## Equus caballus Isoform of F6SXC4, Colony stimulating factor 1 (CSF1)

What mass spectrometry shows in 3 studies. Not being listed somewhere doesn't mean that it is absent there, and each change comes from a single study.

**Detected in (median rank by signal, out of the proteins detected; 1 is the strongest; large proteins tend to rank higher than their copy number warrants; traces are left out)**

left ventricle  no. 720 of 2700 (1 study)
right atrium  no. 1000 of 3000 (1 study)
left atrium  no. 1000 of 3100 (1 study)
myofibroblasts  no. 2200 of 3200 (1 study)
superficial digital flexor tendon  no. 3100 of 4600 (1 study)